# Proteome of CD19-sorted leukemia cells from the blood of patients with chronic lymphocytic leukemia [1-141 of 5373]

Leukemic B cells were isolated from patients' blood by density-gradient centrifugation, cryopreserved, then recovered briefly in culture and purified with CD19 magnetic beads before label-free data-independent acquisition proteomics. Chronic lymphocytic leukemia is a malignancy of mature CD5-positive B cells. The cohort was used to validate proteome-based patient subgroups, including one marked by high spliceosomal and low B-cell receptor protein levels, so this list pools many patients with differing genetics and treatment histories.

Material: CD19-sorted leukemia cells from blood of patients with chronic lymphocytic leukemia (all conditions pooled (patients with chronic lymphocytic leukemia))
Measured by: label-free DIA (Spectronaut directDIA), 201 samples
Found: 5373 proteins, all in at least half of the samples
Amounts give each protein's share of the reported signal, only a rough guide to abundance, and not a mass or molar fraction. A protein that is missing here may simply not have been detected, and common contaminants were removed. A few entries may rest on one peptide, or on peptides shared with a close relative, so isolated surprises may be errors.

{"Rank": 1, "Gene": "HIST1H4A", "Protein id": "HIST1H4A", "Protein": "histone cluster 1 H4 family member a", "Share (ppm)": 130000, "Found in": "201/201"}
{"Rank": 2, "Gene": "HIST1H1A", "Protein id": "HIST1H1A", "Protein": "histone cluster 1 H1 family member a", "Share (ppm)": 33000, "Found in": "201/201"}
{"Rank": 3, "Gene": "HIST1H1B", "Protein id": "HIST1H1B", "Protein": "histone cluster 1 H1 family member b", "Share (ppm)": 22000, "Found in": "201/201"}
{"Rank": 4, "Gene": "HIST1H1E", "Protein id": "HIST1H1E", "Protein": "histone cluster 1 H1 family member e", "Share (ppm)": 20000, "Found in": "201/201"}
{"Rank": 5, "Gene": "GAPDH", "Protein id": "P04406", "Protein": "Glyceraldehyde-3-phosphate dehydrogenase", "Share (ppm)": 13000, "Found in": "201/201"}
{"Rank": 6, "Gene": "HIST1H1C", "Protein id": "HIST1H1C", "Protein": "histone cluster 1 H1 family member c", "Share (ppm)": 11000, "Found in": "201/201"}
{"Rank": 7, "Gene": "HIST2H3PS2", "Protein id": "HIST2H3PS2", "Protein": "histone cluster 2 H3 pseudogene 2", "Share (ppm)": 11000, "Found in": "201/201"}
{"Rank": 8, "Gene": "VIM", "Protein id": "P08670", "Protein": "Vimentin", "Share (ppm)": 8000, "Found in": "201/201"}
{"Rank": 9, "Gene": "PFN1", "Protein id": "P07737", "Protein": "Profilin-1", "Share (ppm)": 6600, "Found in": "201/201"}
{"Rank": 10, "Gene": "HNRNPA2B1", "Protein id": "P22626", "Protein": "Heterogeneous nuclear ribonucleoproteins A2/B1", "Share (ppm)": 5600, "Found in": "201/201"}
{"Rank": 11, "Gene": "HMGB1", "Protein id": "P09429", "Protein": "High mobility group protein B1", "Share (ppm)": 5600, "Found in": "201/201"}
{"Rank": 12, "Gene": "PPIA", "Protein id": "P62937", "Protein": "Peptidyl-prolyl cis-trans isomerase A", "Share (ppm)": 4800, "Found in": "201/201"}
{"Rank": 13, "Gene": "HIST1H1D", "Protein id": "HIST1H1D", "Protein": "histone cluster 1 H1 family member d", "Share (ppm)": 4400, "Found in": "201/201"}
{"Rank": 14, "Gene": "YWHAZ", "Protein id": "P63104", "Protein": "14-3-3 protein zeta/delta", "Share (ppm)": 4200, "Found in": "201/201"}
{"Rank": 15, "Gene": "ATP5F1A", "Protein id": "P25705", "Protein": "ATP synthase F(1) complex subunit alpha, mitochondrial", "Share (ppm)": 3800, "Found in": "201/201"}
{"Rank": 16, "Gene": "HSPA8", "Protein id": "P11142", "Protein": "Heat shock cognate 71 kDa protein", "Share (ppm)": 3600, "Found in": "201/201"}
{"Rank": 17, "Gene": "HNRNPK", "Protein id": "P61978", "Protein": "Heterogeneous nuclear ribonucleoprotein K", "Share (ppm)": 3400, "Found in": "201/201"}
{"Rank": 18, "Gene": "TMSB4X", "Protein id": "P62328", "Protein": "Thymosin beta-4", "Share (ppm)": 3400, "Found in": "201/201"}
{"Rank": 19, "Gene": "ENO1", "Protein id": "P06733", "Protein": "Alpha-enolase", "Share (ppm)": 3300, "Found in": "201/201"}
{"Rank": 20, "Gene": "HNRNPC", "Protein id": "P07910", "Protein": "Heterogeneous nuclear ribonucleoproteins C1/C2", "Share (ppm)": 3200, "Found in": "201/201"}
{"Rank": 21, "Gene": "CORO1A", "Protein id": "P31146", "Protein": "Coronin-1A", "Share (ppm)": 3100, "Found in": "201/201"}
{"Rank": 22, "Gene": "NPM1", "Protein id": "P06748", "Protein": "Nucleophosmin", "Share (ppm)": 3000, "Found in": "201/201"}
{"Rank": 23, "Gene": "CFL1", "Protein id": "P23528", "Protein": "Cofilin-1", "Share (ppm)": 3000, "Found in": "201/201"}
{"Rank": 24, "Gene": "H2AFV", "Protein id": "H2AFV", "Protein": "", "Share (ppm)": 2600, "Found in": "201/201"}
{"Rank": 25, "Gene": "TUBB", "Protein id": "P07437", "Protein": "Tubulin beta chain", "Share (ppm)": 2600, "Found in": "201/201"}
{"Rank": 26, "Gene": "TPI1", "Protein id": "P60174", "Protein": "Triosephosphate isomerase", "Share (ppm)": 2500, "Found in": "201/201"}
{"Rank": 27, "Gene": "MDH2", "Protein id": "P40926", "Protein": "Malate dehydrogenase, mitochondrial", "Share (ppm)": 2400, "Found in": "201/201"}
{"Rank": 28, "Gene": "NCL", "Protein id": "P19338", "Protein": "Nucleolin", "Share (ppm)": 2400, "Found in": "201/201"}
{"Rank": 29, "Gene": "TMPO", "Protein id": "TMPO", "Protein": "thymopoietin", "Share (ppm)": 2300, "Found in": "201/201"}
{"Rank": 30, "Gene": "HP1BP3", "Protein id": "Q5SSJ5", "Protein": "Heterochromatin protein 1-binding protein 3", "Share (ppm)": 2200, "Found in": "201/201"}
{"Rank": 31, "Gene": "LMNB1", "Protein id": "P20700", "Protein": "Lamin-B1", "Share (ppm)": 2200, "Found in": "201/201"}
{"Rank": 32, "Gene": "HNRNPD", "Protein id": "Q14103", "Protein": "Heterogeneous nuclear ribonucleoprotein D0", "Share (ppm)": 2100, "Found in": "201/201"}
{"Rank": 33, "Gene": "PKM", "Protein id": "P14618", "Protein": "Pyruvate kinase PKM", "Share (ppm)": 2100, "Found in": "201/201"}
{"Rank": 34, "Gene": "H2AFY", "Protein id": "H2AFY", "Protein": "H2A histone family member Y", "Share (ppm)": 1900, "Found in": "201/201"}
{"Rank": 35, "Gene": "CD74", "Protein id": "P04233", "Protein": "HLA class II histocompatibility antigen gamma chain", "Share (ppm)": 1900, "Found in": "201/201"}
{"Rank": 36, "Gene": "EEF1A1", "Protein id": "P68104", "Protein": "Elongation factor 1-alpha 1", "Share (ppm)": 1900, "Found in": "201/201"}
{"Rank": 37, "Gene": "PGK1", "Protein id": "P00558", "Protein": "Phosphoglycerate kinase 1", "Share (ppm)": 1800, "Found in": "201/201"}
{"Rank": 38, "Gene": "SLC25A3", "Protein id": "Q00325", "Protein": "Solute carrier family 25 member 3", "Share (ppm)": 1800, "Found in": "201/201"}
{"Rank": 39, "Gene": "LCP1", "Protein id": "P13796", "Protein": "Plastin-2", "Share (ppm)": 1800, "Found in": "201/201"}
{"Rank": 40, "Gene": "PRDX1", "Protein id": "Q06830", "Protein": "Peroxiredoxin-1", "Share (ppm)": 1700, "Found in": "201/201"}
{"Rank": 41, "Gene": "TUFM", "Protein id": "P49411", "Protein": "Elongation factor Tu, mitochondrial", "Share (ppm)": 1600, "Found in": "201/201"}
{"Rank": 42, "Gene": "VDAC1", "Protein id": "P21796", "Protein": "Non-selective voltage-gated ion channel VDAC1", "Share (ppm)": 1600, "Found in": "201/201"}
{"Rank": 43, "Gene": "HSP90AA1", "Protein id": "P07900", "Protein": "Heat shock protein HSP 90-alpha", "Share (ppm)": 1500, "Found in": "201/201"}
{"Rank": 44, "Gene": "HSPD1", "Protein id": "P10809", "Protein": "60 kDa heat shock protein, mitochondrial", "Share (ppm)": 1500, "Found in": "201/201"}
{"Rank": 45, "Gene": "RPLP1", "Protein id": "P05386", "Protein": "Large ribosomal subunit protein P1", "Share (ppm)": 1500, "Found in": "201/201"}
{"Rank": 46, "Gene": "APEX1", "Protein id": "P27695", "Protein": "DNA repair nuclease/redox regulator APEX1", "Share (ppm)": 1500, "Found in": "201/201"}
{"Rank": 47, "Gene": "ATP5F1B", "Protein id": "P06576", "Protein": "ATP synthase F(1) complex subunit beta, mitochondrial", "Share (ppm)": 1500, "Found in": "201/201"}
{"Rank": 48, "Gene": "H1FX", "Protein id": "H1FX", "Protein": "H1 histone family member X", "Share (ppm)": 1500, "Found in": "201/201"}
{"Rank": 49, "Gene": "RPS3", "Protein id": "P23396", "Protein": "Small ribosomal subunit protein uS3", "Share (ppm)": 1500, "Found in": "201/201"}
{"Rank": 50, "Gene": "RAN", "Protein id": "P62826", "Protein": "GTP-binding nuclear protein Ran", "Share (ppm)": 1500, "Found in": "201/201"}
{"Rank": 51, "Gene": "HNRNPU", "Protein id": "Q00839", "Protein": "Heterogeneous nuclear ribonucleoprotein U", "Share (ppm)": 1400, "Found in": "201/201"}
{"Rank": 52, "Gene": "PRDX3", "Protein id": "P30048", "Protein": "Thioredoxin-dependent peroxide reductase, mitochondrial", "Share (ppm)": 1400, "Found in": "201/201"}
{"Rank": 53, "Gene": "ERH", "Protein id": "P84090", "Protein": "Enhancer of rudimentary homolog", "Share (ppm)": 1400, "Found in": "201/201"}
{"Rank": 54, "Gene": "CALM1/CALM2/CALM3", "Protein id": "P0DP23", "Protein": "Calmodulin-1", "Share (ppm)": 1300, "Found in": "201/201"}
{"Rank": 55, "Gene": "HMGB2", "Protein id": "P26583", "Protein": "High mobility group protein B2", "Share (ppm)": 1300, "Found in": "201/201"}
{"Rank": 56, "Gene": "SFPQ", "Protein id": "P23246", "Protein": "Splicing factor, proline- and glutamine-rich", "Share (ppm)": 1300, "Found in": "201/201"}
{"Rank": 57, "Gene": "RPS14", "Protein id": "P62263", "Protein": "Small ribosomal subunit protein uS11", "Share (ppm)": 1300, "Found in": "201/201"}
{"Rank": 58, "Gene": "RPL29", "Protein id": "P47914", "Protein": "Large ribosomal subunit protein eL29", "Share (ppm)": 1300, "Found in": "201/201"}
{"Rank": 59, "Gene": "S100A4", "Protein id": "P26447", "Protein": "Protein S100-A4", "Share (ppm)": 1300, "Found in": "201/201"}
{"Rank": 60, "Gene": "CALR", "Protein id": "P27797", "Protein": "Calreticulin", "Share (ppm)": 1300, "Found in": "201/201"}
{"Rank": 61, "Gene": "XRCC6", "Protein id": "P12956", "Protein": "X-ray repair cross-complementing protein 6", "Share (ppm)": 1300, "Found in": "201/201"}
{"Rank": 62, "Gene": "PDIA3", "Protein id": "P30101", "Protein": "Protein disulfide-isomerase A3", "Share (ppm)": 1300, "Found in": "201/201"}
{"Rank": 63, "Gene": "TUBB8", "Protein id": "Q3ZCM7", "Protein": "Tubulin beta-8 chain", "Share (ppm)": 1300, "Found in": "200/201"}
{"Rank": 64, "Gene": "SRSF3", "Protein id": "P84103", "Protein": "Serine/arginine-rich splicing factor 3", "Share (ppm)": 1300, "Found in": "201/201"}
{"Rank": 65, "Gene": "CAP1", "Protein id": "Q01518", "Protein": "Adenylyl cyclase-associated protein 1", "Share (ppm)": 1300, "Found in": "201/201"}
{"Rank": 66, "Gene": "RAB26", "Protein id": "Q9ULW5", "Protein": "Ras-related protein Rab-26", "Share (ppm)": 1200, "Found in": "200/201"}
{"Rank": 67, "Gene": "RPL7A", "Protein id": "P62424", "Protein": "Large ribosomal subunit protein eL8", "Share (ppm)": 1200, "Found in": "201/201"}
{"Rank": 68, "Gene": "TPM3", "Protein id": "P06753", "Protein": "Tropomyosin alpha-3 chain", "Share (ppm)": 1200, "Found in": "201/201"}
{"Rank": 69, "Gene": "DHX8", "Protein id": "Q14562", "Protein": "ATP-dependent RNA helicase DHX8", "Share (ppm)": 1200, "Found in": "201/201"}
{"Rank": 70, "Gene": "HSP90AB1", "Protein id": "P08238", "Protein": "Heat shock protein HSP 90-beta", "Share (ppm)": 1200, "Found in": "201/201"}
{"Rank": 71, "Gene": "MYL6", "Protein id": "P60660", "Protein": "Myosin light polypeptide 6", "Share (ppm)": 1200, "Found in": "201/201"}
{"Rank": 72, "Gene": "EEF2", "Protein id": "P13639", "Protein": "Elongation factor 2", "Share (ppm)": 1200, "Found in": "201/201"}
{"Rank": 73, "Gene": "XRCC5", "Protein id": "P13010", "Protein": "X-ray repair cross-complementing protein 5", "Share (ppm)": 1200, "Found in": "201/201"}
{"Rank": 74, "Gene": "MDH1", "Protein id": "P40925", "Protein": "Malate dehydrogenase, cytoplasmic", "Share (ppm)": 1200, "Found in": "201/201"}
{"Rank": 75, "Gene": "RAC2", "Protein id": "P15153", "Protein": "Ras-related C3 botulinum toxin substrate 2", "Share (ppm)": 1200, "Found in": "201/201"}
{"Rank": 76, "Gene": "HNRNPM", "Protein id": "P52272", "Protein": "Heterogeneous nuclear ribonucleoprotein M", "Share (ppm)": 1200, "Found in": "201/201"}
{"Rank": 77, "Gene": "PARP1", "Protein id": "P09874", "Protein": "Poly [ADP-ribose] polymerase 1", "Share (ppm)": 1100, "Found in": "201/201"}
{"Rank": 78, "Gene": "GNAI1", "Protein id": "P63096", "Protein": "Guanine nucleotide-binding protein G(i) subunit alpha-1", "Share (ppm)": 1100, "Found in": "161/201"}
{"Rank": 79, "Gene": "CAPZB", "Protein id": "P47756", "Protein": "F-actin-capping protein subunit beta", "Share (ppm)": 1100, "Found in": "201/201"}
{"Rank": 80, "Gene": "GSTP1", "Protein id": "P09211", "Protein": "Glutathione S-transferase P", "Share (ppm)": 1100, "Found in": "201/201"}
{"Rank": 81, "Gene": "ERP29", "Protein id": "P30040", "Protein": "Endoplasmic reticulum resident protein 29", "Share (ppm)": 1100, "Found in": "201/201"}
{"Rank": 82, "Gene": "ARHGDIB", "Protein id": "P52566", "Protein": "Rho GDP-dissociation inhibitor 2", "Share (ppm)": 1100, "Found in": "201/201"}
{"Rank": 83, "Gene": "AHNAK", "Protein id": "Q09666", "Protein": "Neuroblast differentiation-associated protein AHNAK", "Share (ppm)": 1100, "Found in": "201/201"}
{"Rank": 84, "Gene": "HADHB", "Protein id": "P55084", "Protein": "Trifunctional enzyme subunit beta, mitochondrial", "Share (ppm)": 1000, "Found in": "201/201"}
{"Rank": 85, "Gene": "TALDO1", "Protein id": "P37837", "Protein": "Transaldolase", "Share (ppm)": 1000, "Found in": "201/201"}
{"Rank": 86, "Gene": "HSPE1", "Protein id": "P61604", "Protein": "10 kDa heat shock protein, mitochondrial", "Share (ppm)": 1000, "Found in": "201/201"}
{"Rank": 87, "Gene": "UBA1", "Protein id": "P22314", "Protein": "Ubiquitin-like modifier-activating enzyme 1", "Share (ppm)": 1000, "Found in": "201/201"}
{"Rank": 88, "Gene": "PSME1", "Protein id": "Q06323", "Protein": "Proteasome activator complex subunit 1", "Share (ppm)": 1000, "Found in": "201/201"}
{"Rank": 89, "Gene": "ARPC4", "Protein id": "P59998", "Protein": "Actin-related protein 2/3 complex subunit 4", "Share (ppm)": 1000, "Found in": "201/201"}
{"Rank": 90, "Gene": "ACTR3", "Protein id": "P61158", "Protein": "Actin-related protein 3", "Share (ppm)": 1000, "Found in": "201/201"}
{"Rank": 91, "Gene": "HMGA1", "Protein id": "P17096", "Protein": "High mobility group protein HMG-I/HMG-Y", "Share (ppm)": 1000, "Found in": "201/201"}
{"Rank": 92, "Gene": "ANXA2", "Protein id": "P07355", "Protein": "Annexin A2", "Share (ppm)": 990, "Found in": "201/201"}
{"Rank": 93, "Gene": "RPS18", "Protein id": "P62269", "Protein": "Small ribosomal subunit protein uS13", "Share (ppm)": 990, "Found in": "201/201"}
{"Rank": 94, "Gene": "YWHAB", "Protein id": "P31946", "Protein": "14-3-3 protein beta/alpha", "Share (ppm)": 980, "Found in": "201/201"}
{"Rank": 95, "Gene": "RPL4", "Protein id": "P36578", "Protein": "Large ribosomal subunit protein uL4", "Share (ppm)": 970, "Found in": "201/201"}
{"Rank": 96, "Gene": "TUBB4B", "Protein id": "P68371", "Protein": "Tubulin beta-4B chain", "Share (ppm)": 970, "Found in": "200/201"}
{"Rank": 97, "Gene": "RPS28", "Protein id": "P62857", "Protein": "Small ribosomal subunit protein eS28", "Share (ppm)": 970, "Found in": "201/201"}
{"Rank": 98, "Gene": "SOD1", "Protein id": "P00441", "Protein": "Superoxide dismutase [Cu-Zn]", "Share (ppm)": 960, "Found in": "201/201"}
{"Rank": 99, "Gene": "ANXA5", "Protein id": "P08758", "Protein": "Annexin A5", "Share (ppm)": 930, "Found in": "201/201"}
{"Rank": 100, "Gene": "ARHGDIA", "Protein id": "P52565", "Protein": "Rho GDP-dissociation inhibitor 1", "Share (ppm)": 930, "Found in": "201/201"}
{"Rank": 101, "Gene": "HLA-DRA", "Protein id": "P01903", "Protein": "HLA class II histocompatibility antigen, DR alpha chain", "Share (ppm)": 920, "Found in": "201/201"}
{"Rank": 102, "Gene": "C1QBP", "Protein id": "Q07021", "Protein": "Complement component 1 Q subcomponent-binding protein, mitochondrial", "Share (ppm)": 920, "Found in": "201/201"}
{"Rank": 103, "Gene": "CNDP2", "Protein id": "Q96KP4", "Protein": "Cytosolic non-specific dipeptidase", "Share (ppm)": 920, "Found in": "201/201"}
{"Rank": 104, "Gene": "LTA4H", "Protein id": "P09960", "Protein": "Leukotriene A-4 hydrolase", "Share (ppm)": 910, "Found in": "201/201"}
{"Rank": 105, "Gene": "ERCC4", "Protein id": "Q92889", "Protein": "DNA repair endonuclease XPF", "Share (ppm)": 910, "Found in": "199/201"}
{"Rank": 106, "Gene": "RPSA", "Protein id": "P08865", "Protein": "Small ribosomal subunit protein uS2", "Share (ppm)": 900, "Found in": "201/201"}
{"Rank": 107, "Gene": "EZR", "Protein id": "P15311", "Protein": "Ezrin", "Share (ppm)": 900, "Found in": "201/201"}
{"Rank": 108, "Gene": "PHB", "Protein id": "PHB", "Protein": "prohibitin", "Share (ppm)": 880, "Found in": "201/201"}
{"Rank": 109, "Gene": "KRT8", "Protein id": "P05787", "Protein": "Keratin, type II cytoskeletal 8", "Share (ppm)": 860, "Found in": "188/201"}
{"Rank": 110, "Gene": "RPS9", "Protein id": "P46781", "Protein": "Small ribosomal subunit protein uS4", "Share (ppm)": 860, "Found in": "201/201"}
{"Rank": 111, "Gene": "EWSR1", "Protein id": "Q01844", "Protein": "RNA-binding protein EWS", "Share (ppm)": 850, "Found in": "201/201"}
{"Rank": 112, "Gene": "CS", "Protein id": "O75390", "Protein": "Citrate synthase, mitochondrial", "Share (ppm)": 850, "Found in": "201/201"}
{"Rank": 113, "Gene": "STX7", "Protein id": "O15400", "Protein": "Syntaxin-7", "Share (ppm)": 850, "Found in": "201/201"}
{"Rank": 114, "Gene": "HSPA9", "Protein id": "P38646", "Protein": "Stress-70 protein, mitochondrial", "Share (ppm)": 840, "Found in": "201/201"}
{"Rank": 115, "Gene": "RAB17", "Protein id": "Q9H0T7", "Protein": "Ras-related protein Rab-17", "Share (ppm)": 830, "Found in": "141/201"}
{"Rank": 116, "Gene": "RPL6", "Protein id": "Q02878", "Protein": "Large ribosomal subunit protein eL6", "Share (ppm)": 830, "Found in": "201/201"}
{"Rank": 117, "Gene": "SRSF7", "Protein id": "Q16629", "Protein": "Serine/arginine-rich splicing factor 7", "Share (ppm)": 830, "Found in": "201/201"}
{"Rank": 118, "Gene": "FLNA", "Protein id": "P21333", "Protein": "Filamin-A", "Share (ppm)": 830, "Found in": "201/201"}
{"Rank": 119, "Gene": "EEF1G", "Protein id": "P26641", "Protein": "Elongation factor 1-gamma", "Share (ppm)": 830, "Found in": "201/201"}
{"Rank": 120, "Gene": "PPRC1", "Protein id": "Q5VV67", "Protein": "Peroxisome proliferator-activated receptor gamma coactivator-related protein 1", "Share (ppm)": 820, "Found in": "191/201"}
{"Rank": 121, "Gene": "SLC25A5", "Protein id": "P05141", "Protein": "ADP/ATP translocase 2", "Share (ppm)": 800, "Found in": "201/201"}
{"Rank": 122, "Gene": "PCBP1", "Protein id": "Q15365", "Protein": "Poly(rC)-binding protein 1", "Share (ppm)": 800, "Found in": "201/201"}
{"Rank": 123, "Gene": "NOP58", "Protein id": "Q9Y2X3", "Protein": "Nucleolar protein 58", "Share (ppm)": 790, "Found in": "201/201"}
{"Rank": 124, "Gene": "RPS27", "Protein id": "P42677", "Protein": "Small ribosomal subunit protein eS27", "Share (ppm)": 790, "Found in": "201/201"}
{"Rank": 125, "Gene": "TMEM109", "Protein id": "Q9BVC6", "Protein": "Voltage-gated monoatomic cation channel TMEM109", "Share (ppm)": 790, "Found in": "201/201"}
{"Rank": 126, "Gene": "SUB1", "Protein id": "P53999", "Protein": "Activated RNA polymerase II transcriptional coactivator p15", "Share (ppm)": 780, "Found in": "201/201"}
{"Rank": 127, "Gene": "VDAC2", "Protein id": "P45880", "Protein": "Non-selective voltage-gated ion channel VDAC2", "Share (ppm)": 780, "Found in": "201/201"}
{"Rank": 128, "Gene": "PPIB", "Protein id": "P23284", "Protein": "Peptidyl-prolyl cis-trans isomerase B", "Share (ppm)": 770, "Found in": "201/201"}
{"Rank": 129, "Gene": "PRDX5", "Protein id": "P30044", "Protein": "Peroxiredoxin-5, mitochondrial", "Share (ppm)": 760, "Found in": "201/201"}
{"Rank": 130, "Gene": "ARPC1B", "Protein id": "O15143", "Protein": "Actin-related protein 2/3 complex subunit 1B", "Share (ppm)": 760, "Found in": "201/201"}
{"Rank": 131, "Gene": "RPL18", "Protein id": "Q07020", "Protein": "Large ribosomal subunit protein eL18", "Share (ppm)": 760, "Found in": "201/201"}
{"Rank": 132, "Gene": "MECP2", "Protein id": "P51608", "Protein": "Methyl-CpG-binding protein 2", "Share (ppm)": 760, "Found in": "201/201"}
{"Rank": 133, "Gene": "PEBP1", "Protein id": "P30086", "Protein": "Phosphatidylethanolamine-binding protein 1", "Share (ppm)": 750, "Found in": "201/201"}
{"Rank": 134, "Gene": "FUBP1", "Protein id": "Q96AE4", "Protein": "Far upstream element-binding protein 1", "Share (ppm)": 750, "Found in": "201/201"}
{"Rank": 135, "Gene": "TMSB10", "Protein id": "P63313", "Protein": "Thymosin beta-10", "Share (ppm)": 750, "Found in": "201/201"}
{"Rank": 136, "Gene": "MATR3", "Protein id": "P43243", "Protein": "Matrin-3", "Share (ppm)": 740, "Found in": "201/201"}
{"Rank": 137, "Gene": "DEK", "Protein id": "P35659", "Protein": "Protein DEK", "Share (ppm)": 730, "Found in": "201/201"}
{"Rank": 138, "Gene": "VCP", "Protein id": "P55072", "Protein": "Transitional endoplasmic reticulum ATPase", "Share (ppm)": 730, "Found in": "201/201"}
{"Rank": 139, "Gene": "ACTR3B", "Protein id": "Q9P1U1", "Protein": "Actin-related protein 3B", "Share (ppm)": 730, "Found in": "198/201"}
{"Rank": 140, "Gene": "ARHGEF11", "Protein id": "O15085", "Protein": "Rho guanine nucleotide exchange factor 11", "Share (ppm)": 730, "Found in": "199/201"}
{"Rank": 141, "Gene": "FBL", "Protein id": "P22087", "Protein": "rRNA 2'-O-methyltransferase fibrillarin", "Share (ppm)": 730, "Found in": "201/201"}

Histones, especially several linker H1 variants and H4, rank highest, as expected for small lymphocytes with little cytoplasm. Glycolytic enzymes (GAPDH, ENO1, TPI1, PGK1, PKM), hnRNPs and leukocyte cytoskeletal proteins such as coronin-1A and plastin-2 follow, together with the MHC class II chaperone CD74 typical of B cells.